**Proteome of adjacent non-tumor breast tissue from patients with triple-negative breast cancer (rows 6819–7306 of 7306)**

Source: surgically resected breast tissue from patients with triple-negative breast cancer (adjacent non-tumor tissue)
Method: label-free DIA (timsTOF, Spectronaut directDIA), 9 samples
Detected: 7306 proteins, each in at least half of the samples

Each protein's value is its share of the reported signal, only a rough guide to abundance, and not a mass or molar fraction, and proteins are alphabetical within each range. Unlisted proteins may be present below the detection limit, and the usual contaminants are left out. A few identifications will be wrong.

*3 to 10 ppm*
AATF [Q9NY61]
ABHD15 [Q6UXT9]
ARFGEF3 [Q5TH69]
BMS1 [Q14692]
CCDC69 [A6NI79]
CDK18 [Q07002]
CENPC [Q03188]
CETN3 [O15182]
CLP1 [Q92989]
DHX8 [Q14562]
DMAP1 [Q9NPF5]
DPH2 [Q9BQC3]
EARS2 [Q5JPH6]
EEF1AKMT1 [Q8WVE0]
FBXO45 [P0C2W1]
FGD3 [Q5JSP0]
FHIP2B [Q86V87]
FHL5 [Q5TD97]
FNDC3B [Q53EP0]
GEMIN7 [Q9H840]
GFM2 [Q969S9]
GRAP2 [O75791]
GTF2E1 [P29083]
HERPUD1 [Q15011]
HMG20A [Q9NP66]
HS2ST1 [Q7LGA3]
INTS14 [Q96SY0]
INTS8 [Q75QN2]
ITFG2 [Q969R8]
KATNA1 [O75449]
LRRC41 [Q15345]
MAU2 [Q9Y6X3]
MRPL14 [Q6P1L8]
NXT1 [Q9UKK6]
PARD6B [Q9BYG5]
PATZ1 [Q9HBE1]
PDZD8 [Q8NEN9]
PF4V1 [P10720]
PLCB2 [Q00722]
PSTPIP2 [Q9H939]
PUM3 [Q15397]
PXMP2 [Q9NR77]
RANBP10 [Q6VN20]
RPP14 [O95059]
RSPRY1 [Q96DX4]
SAMD9L [Q8IVG5]
SEMA4C [Q9C0C4]
SENP3 [Q9H4L4]
SLC27A6 [Q9Y2P4]
TCF25 [Q9BQ70]
TFB1M [Q8WVM0]
THBD [P07204]
TMEM168 [Q9H0V1]
TRAF1 [Q13077]
TRMT6 [Q9UJA5]
USP28 [Q96RU2]
VANGL1 [Q8TAA9]
WIPF1 [O43516]

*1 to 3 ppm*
A0A0G2JIR1 ([histone H3]-lysine(9) N-methyltransferase)
A0A1W2PQ13 (Major facilitator superfamily domain containing 14A)
A0A7S5C2N1 (IGH c2932_heavy_IGHV4-34_IGHD5-24_IGHJ2)
A0A7S5EVR0 (IGH c3841_heavy_IGHV1-24_IGHD1-26_IGHJ4)
A8K8C0 (Origin recognition complex subunit 5)
A8K900 (Mitochondrial GTPase 1)
A8KA64 (cDNA FLJ77561, highly similar to Homo sapiens melanophilin, mRNA)
ABCA1 [O95477]
ABCC3 [O15438]
ABHD4 [Q8TB40]
ABLIM2 [Q6H8Q1]
ACAD10 [Q6JQN1]
ACOT8 [O14734]
ACP3 [P15309]
ADAMTSL5 [Q6ZMM2]
ADGRG1 [Q9Y653]
ADGRG6 [Q86SQ4]
AFTPH [Q6ULP2]
AGAP1 [B2RZG9]
AKAP11 [Q9UKA4]
ALKBH7 [Q9BT30]
ALS2 [Q96Q42]
AMY1B/AMY1C/AMY1A [P0DTE7]
ANAPC16 [Q96DE5]
ANGPTL4 [Q9BY76]
ANKZF1 [Q9H8Y5]
AP3B2 [Q13367]
AP4B1 [Q9Y6B7]
APTX [Q7Z2E3]
ARAP3 [Q8WWN8]
ARHGAP29 [Q52LW3]
ARHGAP32 [A7KAX9]
ARHGAP42 [A6NI28]
ARHGAP9 [Q9BRR9]
ARHGEF16 [Q5VV41]
ARMC9 [Q7Z3E5]
ARNT [P27540]
ARSL [P51690]
ATP2B2 [Q01814]
ATP6V0A2 [Q9Y487]
ATP8B1 [O43520]
B0UZZ8 (WD repeat-containing protein 46)
B2R6H6 (cDNA, FLJ92954, highly similar to Homo sapiens TAF9-like RNA polymerase II, TATA box binding protein (TBP)-associated factor, 31kDa (TAF9L), mRNA)
B2R7G4 (General transcription factor IIH subunit 1)
B2R7R4 (Synaptotagmin-like protein 4)
B4DN21 (Fibronectin)
B4DY32 (Asparagine synthetase [glutamine-hydrolyzing])
B7Z442 (cDNA FLJ56100, highly similar to Cytochrome P450 4F2)
B8XCX8 (EPC1/ASXL2b fusion protein)
B9D1 [Q9UPM9]
BCAR3 [O75815]
BLTP3A [Q6BDS2]
BNIP2 [Q12982]
BRMS1 [Q9HCU9]
BTK [Q06187]
BTN3A2 [P78410]
BUD23 [O43709]
C19orf25 [Q9UFG5]
C1GALT1 [Q9NS00]
C5orf22 [Q49AR2]
CALHM5 [Q8N5C1]
CAMK2B [Q13554]
CARD9 [Q9H257]
CDAN1 [Q8IWY9]
CDK17 [Q00537]
CEBPB [P17676]
CEP41 [Q9BYV8]
CES3 [Q6UWW8]
CFAP36 [Q96G28]
CFAP410 [O43822]
CHCHD5 [Q9BSY4]
CHIT1 [Q13231]
CHN2 [P52757]
CIC-FOXO4 [A0A0U4Z598]
CLEC16A [Q2KHT3]
COA4 [Q9NYJ1]
COG8 [Q96MW5]
COL28A1 [Q2UY09]
CRTC3 [Q6UUV7]
CSGALNACT2 [Q8N6G5]
CTF1 [Q16619]
CYLD [Q9NQC7]
CYP4X1 [Q8N118]
DDX28 [Q9NUL7]
DDX49 [Q9Y6V7]
DEF6 [Q9H4E7]
DENND1B [Q6P3S1]
DENND4A [Q7Z401]
DENND4B [O75064]
DEPDC5 [O75140]
DGKE [P52429]
DHRSX [Q8N5I4]
DHX35 [Q9H5Z1]
DHX37 [Q8IY37]
DICER1 [Q9UPY3]
DNAJB14 [Q8TBM8]
DNMT3A [Q9Y6K1]
DNTTIP2 [Q5QJE6]
DOCK5 [Q9H7D0]
DOK1 [Q99704]
DOLK [Q9UPQ8]
DYNC2H1 [Q8NCM8]
E2F4 [Q16254]
E9PQT8 (PHD finger protein 1)
EED [O75530]
EHMT1 [Q9H9B1]
EIF2AK3 [Q9NZJ5]
ELF1 [P32519]
EPHB2 [P29323]
ERAL1 [O75616]
ERCC3 [P19447]
ERI1 [Q8IV48]
ESR1 [P03372]
EXT1 [Q16394]
F6WE04 (Testicular tissue protein Li 213)
FAM107B [Q9H098]
FAM89B [Q8N5H3]
FAT4 [Q6V0I7]
FBXL18 [Q96ME1]
FBXO17 [Q96EF6]
FBXO38 [Q6PIJ6]
FBXO44 [Q9H4M3]
FBXO6 [Q9NRD1]
FBXW2 [Q9UKT8]
FGD2 [Q7Z6J4]
FUOM [A2VDF0]
FYTTD1 [Q96QD9]
GDE1 [Q9NZC3]
GDPD1 [Q8N9F7]
GLYATL2 [Q8WU03]
GON7 [Q9BXV9]
GPN1 [Q9HCN4]
GPN2 [Q9H9Y4]
GPN3 [Q9UHW5]
GPSM1 [Q86YR5]
GRB10 [Q13322]
GRK6 [P43250]
GRN [P28799]
GSTCD [Q8NEC7]
GTF2H4 [Q92759]
GTPBP6 [O43824]
HAUS1 [Q96CS2]
HAUS5 [O94927]
HEATR5A [Q86XA9]
HEATR6 [Q6AI08]
HERC1 [Q15751]
HIGD1A [Q9Y241]
HIGD2A [Q9BW72]
HMG20B [Q9P0W2]
HPS3 [Q969F9]
IFNGR1 [P15260]
IFRD1 [O00458]
IFT56 [A0AVF1]
IFT81 [Q8WYA0]
IGF1R [P08069]
INHBB [P09529]
INTS2 [J3KMZ7]
INTS7 [Q9NVH2]
IRAK1 [P51617]
IRX2 [Q9BZI1]
ISY1 [Q9ULR0]
ITGA11 [Q9UKX5]
ITPRIP [Q8IWB1]
KATNB1 [Q9BVA0]
KCNN4 [O15554]
KCTD9 [Q7L273]
KDM1B [Q8NB78]
KDM5A [P29375]
KHNYN [O15037]
KIF5C [O60282]
KITLG [P21583]
KPNA4 [A0A7I2V340]
KYAT1 [Q16773]
LACC1 [Q8IV20]
LAMA1 [P25391]
LARP4 [Q71RC2]
LBH [B5MBX5]
LCK [P06239]
LDAF1 [Q96B96]
LIN9 [Q5TKA1]
LPCAT4 [Q643R3]
LRRC14 [Q15048]
LRRC15 [Q8TF66]
LRRC26 [Q2I0M4]
LYRM4 [Q9HD34]
LYST [Q99698]
MAGI3 [Q5TCQ9]
MALSU1 [Q96EH3]
MAP3K8 [P41279]
MAP6 [Q96JE9]
MAPK8 [A1L4K2]
MAST3 [O60307]
MCF2L [O15068]
MCUR1 [Q96AQ8]
MDN1 [Q9NU22]
MEA1 [A0A2R8Y7W8]
MEAF6 [Q9HAF1]
MED14 [O60244]
MED15 [Q96RN5]
MED22 [Q15528]
MED24 [O75448]
MEF2D [Q14814]
MGAT5 [Q09328]
MICU1 [Q9BPX6]
MID1 [O15344]
MINDY2 [Q8NBR6]
MKI67 [P46013]
MLH1 [P40692]
MLKL [Q8NB16]
MNT [Q99583]
MPDZ [O75970]
MPHOSPH8 [Q99549]
MRFAP1 [Q9Y605]
MRPS10 [P82664]
MRPS18B [Q9Y676]
MSMO1 [Q15800]
MTMR3 [Q13615]
MTO1 [Q9Y2Z2]
MTSS2 [Q765P7]
MTUS1 [Q9ULD2]
N4BP1 [O75113]
NAA80 [Q93015]
NCOA6 [Q14686]
NDC1 [Q9BTX1]
NDST1 [P52848]
NECTIN1 [Q15223]
NGDN [Q8NEJ9]
NINJ1 [Q92982]
NLRP7 [Q8WX94]
NME6 [O75414]
NMES1 [Q9C002]
NPR3 [P17342]
NR2C2 [P49116]
NRP2 [O60462]
NUDT12 [Q9BQG2]
NUFIP2 [Q7Z417]
NVL [O15381]
ODF2 [Q5BJF6]
OSBPL5 [Q9H0X9]
OSBPL6 [Q9BZF3]
P4HTM [Q9NXG6]
PACC1 [Q9H813]
PADI4 [Q9UM07]
PARP16 [Q8N5Y8]
PAXIP1 [Q6ZW49]
PCF11 [O94913]
PDE3A [Q14432]
PDZRN3 [Q9UPQ7]
PEX16 [Q9Y5Y5]
PIK3R2 [O00459]
PLA2G4C [Q9UP65]
PLCL1 [Q15111]
PMF1 [Q6P1K2]
POLD3 [Q15054]
POLD4 [Q9HCU8]
POLR1A [O95602]
POLR1F [Q3B726]
POLR2M [Q6EEV4]
POLR3B [Q9NW08]
POLR3C [Q9BUI4]
POLR3E [Q9NVU0]
POMGNT1 [Q8WZA1]
PPP2R2D [Q66LE6]
PPP4R2 [Q9NY27]
PRKD3 [O94806]
PRPF40B [Q6NWY9]
PSME4 [Q14997]
PTP4A1 [Q93096]
PTP4A3 [O75365]
PVALB [P20472]
PYM1 [Q9BRP8]
Q59GM9 (Alpha-1,4 glucan phosphorylase)
Q9HC39 (Gem-associated protein 4)
QRSL1 [Q9H0R6]
RALBP1 [Q15311]
RBM19 [Q9Y4C8]
RBM4 [Q9BWF3]
RBMS1 [P29558]
RFX5 [P48382]
RHOQ [P17081]
RHPN2 [Q8IUC4]
RIN2 [Q8WYP3]
RIOK3 [O14730]
RIPK3 [Q9Y572]
ROBO1 [Q9Y6N7]
ROGDI [Q9GZN7]
RRP15 [Q9Y3B9]
RRP7A [Q9Y3A4]
RTKN [Q9BST9]
RXRB [P28702]
SAMSN1 [Q9NSI8]
SARAF [Q96BY9]
SARG [Q9BW04]
SCAF11 [Q99590]
SCAP [Q12770]
SDHAF2 [Q9NX18]
SENP8 [Q96LD8]
SERPINB10 [P48595]
SETDB1 [Q15047]
SETX [Q7Z333]
SFSWAP [Q12872]
SGIP1 [Q9BQI5]
SGSM3 [Q96HU1]
SHARPIN [Q9H0F6]
SIKE1 [Q9BRV8]
SLC15A3 [Q8IY34]
SLC16A3 [O15427]
SLC2A10 [O95528]
SLC30A5 [Q8TAD4]
SLC35C2 [Q9NQQ7]
SLC35E1 [Q96K37]
SLC46A1 [Q96NT5]
SLC66A2 [Q8N2U9]
SLC7A6OS [Q96CW6]
SLC9A1 [P19634]
SMC2 [O95347]
SMC5 [Q8IY18]
SMC6 [A0A2S1ZR79]
SMG1 [Q96Q15]
SMG9 [Q9H0W8]
SMOC2 [Q9H3U7]
SMYD3 [Q9H7B4]
SNIP1 [Q8TAD8]
SPEN [Q96T58]
SPICE1 [Q8N0Z3]
SPIRE1 [Q08AE8]
SPPL2B [Q8TCT7]
SRA1 [Q9HD15]
SRGAP1 [Q7Z6B7]
STARD3 [Q14849]
STEEP1 [Q9H5V9]
STK17B [O94768]
SUGP1 [Q8IWZ8]
SYNJ1 [O43426]
SZT2 [Q5T011]
TADA1 [Q96BN2]
TAF4 [O00268]
TAF5 [Q15542]
TAF6 [P49848]
TAMM41 [Q96BW9]
TARBP1 [Q13395]
TBC1D2 [Q9BYX2]
TBC1D20 [Q96BZ9]
TBC1D9 [Q6ZT07]
TBL1Y [Q9BQ87]
TBPL1 [P62380]
TDRD7 [Q8NHU6]
TEFM [Q96QE5]
TEX2 [Q8IWB9]
THADA [Q6YHU6]
THOC5 [Q13769]
TIE1 [P35590]
TIMMDC1 [Q9NPL8]
TLR7 [Q9NYK1]
TMEM164 [Q5U3C3]
TMEM209 [Q96SK2]
TMEM219 [Q86XT9]
TMEM223 [A0PJW6]
TNFSF10 [P50591]
TRABD [Q9H4I3]
TRAF7 [Q6Q0C0]
TRAPPC6A [O75865]
TRIM27 [P14373]
TRIT1 [Q9H3H1]
TSC1-PDGFRB [A0A0A7KU15]
TSPAN6 [O43657]
TSPYL1 [Q9H0U9]
TSPYL5 [Q86VY4]
TTC21B [Q7Z4L5]
TTC8 [Q8TAM2]
TTI1 [O43156]
TUT7 [Q5VYS8]
TXLNG [Q9NUQ3]
UBAP1 [Q9NZ09]
UHRF1 [Q96T88]
ULK3 [Q6PHR2]
UPP1 [Q16831]
URB1 [O60287]
URB2 [Q14146]
USP16 [Q9Y5T5]
USP25 [Q9UHP3]
USP34 [Q70CQ2]
USP38 [Q8NB14]
UTP14A [Q9BVJ6]
UTP25 [Q68CQ4]
WAPL [Q7Z5K2]
WDSUB1 [Q8N9V3]
WEE1 [P30291]
XPA [P23025]
XRCC4 [Q13426]
YPEL5 [P62699]
ZBED1 [O96006]
ZC3H7A [Q8IWR0]
ZFYVE26 [Q68DK2]
ZGPAT [A0A0S2Z5X3]
ZMYM3 [Q14202]
ZNF24 [P17028]
ZNF830 [Q96NB3]

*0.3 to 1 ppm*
A0A5C2H463 (IG c1896_light_IGKV1D-13_IGKJ4)
CDS1 [Q92903]
CEP131 [Q9UPN4]
CFLAR [O15519]
CHTOP [Q9Y3Y2]
E7ERS3 (cDNA FLJ61387, highly similar to Homo sapiens conserved nuclear protein NHN1 (NHN1), mRNA)
ESRRA [P11474]
GLCE [O94923]
GXYLT1 [Q4G148]
GXYLT2 [A0PJZ3]
IRS2 [Q9Y4H2]
JAG1 [P78504]
KDM6A [A0A087X0R0]
MARF1 [Q9Y4F3]
MCL1 [Q07820]
MRTFA [Q969V6]
MST1R [Q04912]
MYO10 [Q9HD67]
NAA16 [Q6N069]
NIFK [Q9BYG3]
PMS1 [P54277]
PRIM2 [P49643]
PRR12 [Q9ULL5]
RAP1GAP [P47736]
SLC12A5 [Q9H2X9]
SMIM11 [P58511]
TAX1BP1 [Q86VP1]
TRIL [Q7L0X0]
TUT1 [Q9H6E5]
USP43 [Q70EL4]
UTP3 [Q9NQZ2]
ZBTB2 [Q8N680]